Candida albicans HYR1, Hyphally regulated cell wall protein 1

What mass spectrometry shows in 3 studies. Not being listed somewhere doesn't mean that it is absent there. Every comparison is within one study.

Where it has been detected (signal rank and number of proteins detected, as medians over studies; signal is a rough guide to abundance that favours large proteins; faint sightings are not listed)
• bone marrow-derived macrophages (Mus musculus with Candida albicans)  rank 1300 of 9300 (1 study)
• cultured cells  rank 2100 of 3300 (1 study)

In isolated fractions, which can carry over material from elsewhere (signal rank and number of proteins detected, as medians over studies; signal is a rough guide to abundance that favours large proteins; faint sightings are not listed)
• biofilm, extracellular vesicles  rank 31 of 400 (1 study)

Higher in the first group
• Candida albicans SC5314 cells | Lee medium vs YNB minimal medium | 8.3× (n=4)